Homo sapiens UDP-N-acetylhexosamine pyrophosphorylase (UAP1) [Q16222] (entries 1 to 290 of 872)

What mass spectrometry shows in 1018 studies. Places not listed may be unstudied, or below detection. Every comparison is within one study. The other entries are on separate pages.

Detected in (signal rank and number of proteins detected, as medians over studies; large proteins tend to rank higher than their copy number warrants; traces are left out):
- NCI-H929 cells	no. 40 of 8500 (1 study)
- Patu-T cells	no. 43 of 2800 (1 study)
- ES-2 cells	no. 120 of 4800 (1 study)
- BT-549 cells	no. 160 of 5900 (4 studies, 18 to 250)
- CHME3 cells	no. 150 of 3800 (1 study)
- H1688 cells	no. 120 of 2200 (1 study)
- DKFZ-BT40 cells	no. 190 of 5600 (1 study)
- bone marrow stromal stem cells	no. 160 of 3700 (1 study)
- BLM cells	no. 250 of 7700 (1 study)
- glioblastoma stem cells	no. 170 of 3400 (1 study)
- A1847 cells	no. 210 of 4400 (1 study)
- Ewing sarcoma cells	no. 270 of 7300 (1 study)
- OVCAR-8 cells	no. 260 of 6000 (3 studies, 110 to 390)
- RKO cells	no. 250 of 5200 (9 studies, middle half 180 to 300)
- H1299 cells	no. 300 of 7300 (3 studies, 190 to 350)
- HUVEC-CS cells	no. 280 of 5900 (1 study)
- hTERT RPE-1 cells	no. 330 of 7100 (3 studies, 250 to 350)
- MIA PaCa-2 cells	no. 280 of 5100 (13 studies, middle half 240 to 360)
- Ewing sarcoma xenograft tumors (Homo sapiens with Mus musculus)	no. 290 of 5600 (1 study)
- H226 cells	no. 220 of 3100 (1 study)
- OPM-2 cells	no. 350 of 8100 (1 study)
- DU145 cells	no. 310 of 6200 (2 studies, 240 to 380)
- UM-UC-3 cells	no. 260 of 4100 (2 studies, 250 to 270)
- cervical squamous cell carcinoma cells	no. 320 of 6300 (1 study)
- HMC3 cells	no. 370 of 8200 (1 study)
- SK-MEL-147 cells	no. 370 of 8000 (1 study)
- T24 cells	no. 290 of 4400 (4 studies, 15 to 970)
- osteosarcoma cells	no. 380 of 7100 (1 study)
- cultured breast cell line	no. 380 of 6900 (1 study)
- LM2 cells	no. 400 of 7400 (1 study)
- SK-HEP-1 cells	no. 290 of 3600 (1 study)
- dental pulp stem cells	no. 320 of 4400 (1 study)
- AC16 cells	no. 390 of 6500 (2 studies, 370 to 410)
- A673 cells	no. 380 of 5900 (2 studies, 330 to 430)
- SW1990 cells	no. 430 of 7000 (1 study)
- myoblasts (Homo sapiens with Zika virus)	no. 300 of 3300 (1 study)
- HT-1080 cells	no. 380 of 5000 (5 studies, 210 to 990)
- GAMG cells	no. 460 of 7000 (2 studies, 240 to 680)
- meibomian gland carcinoma cells	no. 340 of 3800 (1 study)
- LP-1 cells	no. 520 of 8100 (1 study)
- HLE-B3 cells	no. 390 of 4600 (1 study)
- luminal progenitor cells	no. 440 of 5800 (1 study)
- EA.hy926 cells	no. 520 of 7900 (2 studies, 460 to 580)
- mammary epithelial and breast cancer cell lines	no. 390 of 4300 (1 study)
- BT40 cells	no. 420 of 4600 (1 study)
- cultured cancer cells	no. 560 of 8300 (1 study)
- Panc-1 cells	no. 460 of 5600 (8 studies, middle half 370 to 620)
- pancreatic cancer cells	no. 540 of 7000 (2 studies, 100 to 980)
- SGBS preadipocytes	no. 340 of 2600 (1 study)
- 1321N1 cells	no. 710 of 11000 (1 study)
- mesenchymal stem cells	no. 540 of 6300 (3 studies, 350 to 610)
- RPE1 cells	no. 380 of 3000 (5 studies, 310 to 970)
- SCaBER cells	no. 510 of 5400 (1 study)
- K562 cells	no. 540 of 5900 (21 studies, middle half 500 to 740)
- LNCaP cells	no. 500 of 5000 (8 studies, middle half 470 to 750)
- dermal microvascular endothelial cells	no. 580 of 6700 (2 studies, 310 to 850)
- bone marrow mesenchymal stem cells	no. 540 of 5500 (2 studies, 460 to 620)
- HMEC-1 cells	no. 420 of 3300 (1 study)
- AC16 cells (Homo sapiens with Severe acute respiratory syndrome coronavirus 2)	no. 500 of 4400 (1 study)
- H460 cells	no. 620 of 6500 (1 study)
- WPMY-1 cells	no. 420 of 3100 (1 study)
- Flp-In 293 cells	no. 680 of 7700 (1 study)
- BJ-5ta cells	no. 630 of 6400 (1 study)
- MelJuSo cells	no. 560 of 5000 (2 studies, 480 to 640)
- Hs68 cells	no. 270 of 1200 (1 study)
- brain organoids (Homo sapiens with Oropouche virus)	no. 600 of 5200 (1 study)
- MFM223 and MDA-MB-231 cells	no. 690 of 6900 (1 study)
- cartilage chondrocytes	no. 460 of 3100 (1 study)
- HFFF-TERT fibroblasts (Homo sapiens with human cytomegalovirus)	no. 640 of 5800 (1 study)
- adipose-derived stem cells	no. 470 of 3100 (1 study)
- olfactory neuroepithelial cells	no. 460 of 2900 (1 study)
- urothelial cells	no. 740 of 7500 (1 study)
- urothelial cells (Homo sapiens with BK polyomavirus)	no. 740 of 7500 (1 study)
- A375R cells	no. 650 of 5600 (1 study)
- low-grade serous ovarian cancer cells	no. 500 of 3400 (1 study)
- N/TERT keratinocytes	no. 600 of 4700 (1 study)
- MRC-5 cells (Homo sapiens with Simian adenovirus Y25 with Severe acute respiratory syndrome coronavirus 2)	no. 680 of 5900 (1 study)
- foreskin fibroblasts	no. 480 of 3000 (3 studies, 360 to 1700)
- 1BR3-hTERT cells	no. 760 of 7400 (1 study)
- MDA-MB-231-LM2 cells	no. 670 of 5600 (1 study)
- bladder cancer cell lines	no. 630 of 4900 (1 study)
- bone marrow mesenchymal progenitor cells	no. 540 of 3500 (1 study)
- MRC-5 cells	no. 630 of 4700 (2 studies, 250 to 1000)
- LX-2 cells	no. 790 of 7300 (2 studies, 780 to 800)
- pancreatic stellate cells	no. 480 of 2800 (2 studies, 270 to 700)
- HEK293 Flp-In cells	no. 850 of 8400 (1 study)
- WI-38 cells	no. 470 of 2500 (1 study)
- HFFF-TERT fibroblasts (Homo sapiens with Vaccinia virus)	no. 790 of 6900 (2 studies, 420 to 1100)
- triple-negative breast cancer cells	no. 450 of 2300 (1 study)
- Tig120 fibroblasts	no. 560 of 3500 (1 study)
- SiHa cells (Homo sapiens with Human papillomavirus type 16)	no. 600 of 3900 (1 study)
- PANC-1 and stellate cell co-culture	no. 450 of 2200 (1 study)
- articular chondrocytes	no. 600 of 4000 (2 studies, 410 to 800)
- NCI-H660 cells	no. 940 of 9500 (1 study)
- keratinocytes	no. 620 of 4200 (5 studies, 260 to 2800)
- lymphoma cell lines	no. 920 of 9100 (1 study)
- A375 cells	no. 740 of 5800 (15 studies, middle half 540 to 1100)
- gingival fibroblasts (Homo sapiens with Human alphaherpesvirus 1)	no. 720 of 5200 (1 study)
- bone marrow stromal cells	no. 530 of 2800 (2 studies, 400 to 650)
- HPNE cells	no. 710 of 4900 (1 study)
- skeletal muscle myotubes	no. 590 of 3400 (2 studies, 420 to 760)
- lung microvascular endothelial cells	no. 690 of 4600 (1 study)
- HFFF-TERT fibroblasts	no. 850 of 6900 (2 studies, 430 to 1300)
- Panc 10.05 cells	no. 780 of 5500 (1 study)
- SNU-423 cells	no. 880 of 6600 (1 study)
- IMR-90 cells	no. 940 of 7500 (1 study)
- DAOY cells	no. 840 of 5900 (2 studies, 640 to 1000)
- DKFZ-BT66 cells	no. 820 of 5700 (1 study)
- liver spheroids	no. 850 of 5900 (1 study)
- skin fibroblasts	no. 710 of 4100 (9 studies, middle half 540 to 1400)
- bronchial epithelial cells (Homo sapiens with Severe acute respiratory syndrome coronavirus 2)	no. 810 of 5400 (1 study)
- cholangiocytes	no. 970 of 7500 (1 study)
- C-28/I2 cells	no. 700 of 3800 (1 study)
- placenta barrier model	no. 950 of 7000 (1 study)
- VCaP cells	no. 900 of 6300 (2 studies, 690 to 1100)
- OECM-1 cells	no. 940 of 6700 (1 study)
- PC-3 cells	no. 930 of 6400 (9 studies, middle half 470 to 980)
- RERF-LC-KJ cells	no. 660 of 3300 (1 study)
- SCC13 cells	no. 770 of 4400 (1 study)
- MEL202 R625G-DEG cells	no. 1000 of 7900 (1 study)
- bronchial epithelial cells (Homo sapiens with Severe acute respiratory syndrome-related coronavirus)	no. 870 of 5400 (1 study)
- osteoblasts	no. 1000 of 7100 (1 study)
- AMO-1 cells	no. 750 of 3900 (2 studies, 700 to 810)
- LN-229 cells	no. 650 of 2900 (1 study)
- NCI-H2030 cells	no. 910 of 5600 (2 studies, 730 to 1100)
- Hs 578T cells	no. 920 of 5800 (1 study)
- myoblasts	no. 630 of 2700 (2 studies, 310 to 960)
- U2OS cells	no. 900 of 5400 (17 studies, middle half 720 to 1400)
- aortic smooth muscle cells	no. 900 of 5300 (1 study)
- dermal lymphatic endothelial cells	no. 870 of 4600 (1 study)
- NCI-H1975 cells	no. 950 of 5500 (2 studies, 530 to 1400)
- HFF-1 cells (Homo sapiens with Human betaherpesvirus 5)	no. 920 of 5100 (1 study)
- BEAS-2B cells	no. 940 of 5200 (2 studies, 280 to 1600)
- dermal fibroblasts	no. 920 of 5000 (9 studies, middle half 820 to 1200)
- transplanted colon organoids	no. 910 of 4700 (1 study)
- hCMEC/D3 cells	no. 980 of 5500 (2 studies, 390 to 1600)
- trophectoderm stem cells	no. 730 of 3000 (1 study)
- ECRF24 cells	no. 770 of 3300 (1 study)
- umbilical vein endothelial cells	no. 870 of 4100 (6 studies, 610 to 1300)
- adipocytes	no. 830 of 3700 (2 studies, 420 to 1200)
- HUVEC	no. 1100 of 6300 (6 studies, 310 to 2600)
- HFF-1 cells	no. 930 of 4700 (4 studies, 690 to 1400)
- PSN1 cells	no. 1300 of 8900 (1 study)
- SK-N-SH cells (Homo sapiens with West Nile virus)	no. 780 of 3200 (1 study)
- bone marrow plasma cells	no. 970 of 4900 (2 studies, 730 to 1200)
- SCC61 cells	no. 800 of 3300 (1 study)
- endothelial cells	no. 910 of 4300 (1 study)
- nasal epithelium ALI culture	no. 910 of 4300 (1 study)
- LPS141 cells	no. 1100 of 6600 (1 study)
- fibroblasts (Homo sapiens with Murine respirovirus)	no. 1200 of 7300 (1 study)
- nasal epithelium ALI culture (Homo sapiens with Severe acute respiratory syndrome coronavirus 2)	no. 930 of 4300 (1 study)
- kidney tubular epithelial cells	no. 1400 of 9200 (1 study)
- MDA-MB-231 cells	no. 920 of 4100 (36 studies, middle half 650 to 1300)
- brain endothelial cells	no. 1300 of 8500 (1 study)
- EGI-1 cells	no. 1100 of 5800 (1 study)
- prostate tumor orthograft (Homo sapiens with Mus musculus)	no. 780 of 3000 (1 study)
- cancer-associated fibroblasts	no. 1200 of 6700 (2 studies, 1100 to 1300)
- NCI-H1650 cells	no. 840 of 3300 (1 study)
- MCF10A cells	no. 980 of 4500 (10 studies, middle half 570 to 1200)
- iPSC-derived endothelial cells	no. 1200 of 6700 (1 study)
- ARPE-19 cells	no. 1200 of 6600 (2 studies)
- AML cells	no. 1200 of 6200 (2 studies, 1100 to 1200)
- liver sinusoidal endothelial cells	no. 1200 of 6800 (1 study)
- SK-N-SH cells (Homo sapiens with Japanese encephalitis virus)	no. 840 of 3200 (1 study)
- NCI-H1568 cells	no. 1300 of 7200 (1 study)
- bronchial epithelial cells	no. 900 of 3600 (2 studies, 890 to 920)
- myospheres	no. 750 of 2500 (1 study)
- OCI-Ly1 cells	no. 1400 of 7900 (1 study)
- RPMI-8226 cells	no. 1200 of 6200 (2 studies, 1100 to 1300)
- prostate cancer organoids	no. 1300 of 7100 (1 study)
- synovial membrane	no. 1300 of 7000 (1 study)
- neuroepithelial stem cells	no. 890 of 3200 (1 study)
- HFF-1 cells (Homo sapiens with Monkeypox virus)	no. 860 of 3000 (1 study)
- ERα-CALUX cells	no. 1100 of 4700 (1 study)
- LM3 cells	no. 1100 of 5300 (1 study)
- TIG-3 cells	no. 1300 of 6700 (1 study)
- HCC38 cells	no. 500 of 960 (1 study)
- HEL92.1.7 cells	no. 1200 of 5800 (1 study)
- podocytes	no. 830 of 2700 (2 studies, 620 to 1000)
- Ishikawa cells	no. 1300 of 6800 (1 study)
- GSC456 glioblastoma stem cells	no. 1400 of 7000 (1 study)
- myotubes	no. 960 of 3500 (2 studies, 640 to 1300)
- iPSC-derived astrocytes (Homo sapiens with JC polyomavirus)	no. 1400 of 7600 (1 study)
- fibroblasts	no. 1200 of 5700 (6 studies, 770 to 2300)
- SNU-387 cells	no. 1300 of 6300 (2 studies, 1000 to 1600)
- tumor pericytes	no. 1200 of 5600 (1 study)
- coronary artery endothelial cells	no. 910 of 3100 (3 studies, 790 to 1100)
- brown adipocytes	no. 910 of 3100 (1 study)
- glioblastoma cells	no. 1400 of 6800 (4 studies, 530 to 4300)
- testis	no. 1300 of 5700 (1 study)
- BxPC-3 cells	no. 970 of 3400 (2 studies, 970 to 980)
- cultured adipocytes	no. 1300 of 6000 (1 study)
- KGN cells	no. 1100 of 4100 (3 studies, 710 to 1600)
- nasal secretions	no. 630 of 1400 (1 study)
- limbal epithelial stem cells	no. 1100 of 4100 (1 study)
- prostate	no. 1200 of 4700 (2 studies, 1100 to 1200)
- SK-N-SH cells (Homo sapiens with Severe acute respiratory syndrome coronavirus 2)	no. 1200 of 4600 (1 study)
- prostate tumor xenograft	no. 670 of 1500 (1 study)
- astrocytes	no. 1100 of 4000 (3 studies, 500 to 2600)
- glioma stem cells	no. 1500 of 7000 (3 studies, 940 to 2500)
- HEK293 cells	no. 1400 of 6000 (46 studies, middle half 1100 to 1800)
- fibroblasts (Homo sapiens with human cytomegalovirus)	no. 1400 of 6600 (1 study)
- SNU-C5 cells (Homo sapiens with Escherichia coli)	no. 1700 of 9100 (1 study)
- tear fluid	no. 920 of 2700 (6 studies, 600 to 1300)
- colon goblet cells	no. 1500 of 6800 (1 study)
- H1792 cells	no. 950 of 2900 (1 study)
- liver endothelial cells	no. 1600 of 8400 (1 study)
- giant cell tumor of bone cells	no. 1500 of 7000 (1 study)
- pleura	no. 1300 of 5500 (1 study)
- coronary artery smooth muscle cells	no. 1100 of 3600 (2 studies, 850 to 1300)
- BJ fibroblasts	no. 890 of 2500 (1 study)
- cardiac fibroblasts	no. 1000 of 3200 (2 studies, 630 to 1400)
- metastatic tumor	no. 820 of 2100 (1 study)
- primary hepatocytes	no. 1300 of 4900 (3 studies, 1100 to 1700)
- PEO1 cells	no. 1500 of 6300 (1 study)
- Kasumi-1 cells	no. 1200 of 4200 (3 studies, 790 to 2300)
- SaOS-2 cells	no. 1500 of 7000 (1 study)
- lung	no. 1700 of 8800 (3 studies, 1000 to 3000)
- HD-MB03 cells	no. 1200 of 4300 (2 studies, 830 to 1600)
- hepatic stellate cells	no. 1500 of 6400 (1 study)
- PL-21 cells	no. 1400 of 5700 (1 study)
- carotid artery	no. 870 of 2200 (1 study)
- SNU-C5 cells	no. 1700 of 8000 (1 study)
- choroid plexus organoids	no. 1500 of 6300 (1 study)
- pericytes (Homo sapiens with Human immunodeficiency virus 1 with Severe acute respiratory syndrome coronavirus 2)	no. 1500 of 6500 (1 study)
- A-498 cells	no. 1400 of 5300 (2 studies, 1300 to 1500)
- HEK293T cells	no. 1400 of 5400 (44 studies, middle half 1200 to 1900)
- liver	no. 1300 of 4800 (18 studies, middle half 1200 to 1800)
- PC-3 and PC-3M cells	no. 980 of 2600 (1 study)
- SK-MEL-2 cells	no. 1600 of 6600 (1 study)
- Flp-In T-REx 293 cells	no. 1800 of 8300 (1 study)
- ACHN cells	no. 1100 of 3400 (1 study)
- 293T cells (Homo sapiens with Severe acute respiratory syndrome coronavirus 2)	no. 1700 of 7600 (1 study)
- HFFF2 cells	no. 1600 of 6700 (1 study)
- MM6 cells	no. 1500 of 5900 (1 study)
- brain microvascular endothelial cells	no. 1400 of 4900 (5 studies, 770 to 2700)
- RCC4 cells	no. 1600 of 6300 (1 study)
- NCI-H292 cells	no. 1500 of 6000 (1 study)
- epidermal keratinocytes	no. 910 of 2100 (2 studies, 420 to 1400)
- cardiac endothelial cells	no. 1800 of 8400 (1 study)
- AsPC-1 cells	no. 1200 of 4000 (1 study)
- T-REx-293 cells	no. 1700 of 7100 (2 studies, 1400 to 2000)
- Caki-1 cells	no. 1100 of 2800 (2 studies, 1000 to 1100)
- QH cells	no. 1200 of 3500 (1 study)
- Mono-Mac-6 cells	no. 1600 of 6000 (1 study)
- cancer cell lines	no. 1700 of 6900 (2 studies, 1200 to 2100)
- upper respiratory tract swabs (Homo sapiens with Severe acute respiratory syndrome coronavirus 2)	no. 700 of 1200 (1 study)
- 293T cells	no. 1500 of 5400 (2 studies, 1200 to 1700)
- bone marrow mesenchymal stromal cells	no. 1400 of 4800 (2 studies, 1300 to 1500)
- PNT1A cells	no. 1500 of 5300 (1 study)
- aortic endothelial cells	no. 1600 of 6100 (2 studies)
- HGEK-16 gingival keratinocytes (Homo sapiens with Aggregatibacter actinomycetemcomitans)	no. 1200 of 3300 (1 study)
- SUM159PT cells	no. 1500 of 5600 (5 studies, 580 to 1700)
- blood outgrowth endothelial cells	no. 1900 of 8300 (1 study)
- embryoid bodies	no. 1800 of 7200 (1 study)
- prostate cancer cells	no. 1900 of 8400 (2 studies, 1300 to 2500)
- SET-2 cells	no. 1600 of 5900 (1 study)
- kidney endothelial cells	no. 1900 of 8500 (1 study)
- SK-N-SH cells	no. 1200 of 3300 (1 study)
- HFFF-TERT fibroblasts (Homo sapiens with Human betaherpesvirus 5)	no. 1700 of 7000 (2 studies, 1700 to 1800)
- 786-O cells	no. 910 of 1900 (2 studies, 900 to 930)
- pericytes (Homo sapiens with Severe acute respiratory syndrome coronavirus 2)	no. 1700 of 6500 (1 study)
- hepatocytes	no. 1300 of 3500 (7 studies, 1000 to 2000)
- KBM-7 cells	no. 1800 of 7500 (1 study)
- GP2d cells	no. 1700 of 6200 (1 study)
- A2780 cells	no. 1800 of 7300 (3 studies, 1700 to 2100)
- SK-MEL-28 cells	no. 2200 of 11000 (1 study)
- OV81.2 cells	no. 1800 of 7200 (1 study)
- imBMEP-A cells	no. 1300 of 3500 (1 study)
- SiHa cells	no. 820 of 1400 (1 study)
- colon cancer cells	no. 1700 of 6100 (1 study)
- HEK293T cells (Homo sapiens with Severe acute respiratory syndrome coronavirus 2)	no. 1600 of 5200 (1 study)
- A431 cells	no. 1700 of 6200 (4 studies, 1100 to 2400)
- hTERT-BJ-5ta fibroblasts	no. 1100 of 2300 (1 study)
- breast tumor	no. 1400 of 4100 (3 studies, 1000 to 1800)
- BT-474 cells	no. 1700 of 6100 (3 studies, 1600 to 2500)
- HFFF2 cells (Homo sapiens with Human betaherpesvirus 5)	no. 1800 of 6800 (1 study)
- MDA-MB-436 cells	no. 900 of 1600 (1 study)
- lung endothelial cells	no. 2100 of 8500 (1 study)
- fibroblasts (Homo sapiens with Human betaherpesvirus 5)	no. 1900 of 6900 (1 study)
- OCI cells	no. 1200 of 2900 (1 study)
- U251 cells	no. 1700 of 5400 (3 studies, 600 to 2200)
- T-ALL cells	no. 2000 of 7500 (1 study)
- synovial fibroblasts	no. 1400 of 4100 (2 studies, 1200 to 1700)
- pericytes	no. 1800 of 6500 (1 study)
- ileum	no. 1400 of 3500 (1 study)
- epithelial cells	no. 1200 of 2900 (1 study)
- SK-OV-3 cells	no. 1600 of 4900 (2 studies, 1100 to 2100)
- HSMM-C3 cells	no. 1500 of 4100 (1 study)
- MAST109 cells	no. 2100 of 8700 (1 study)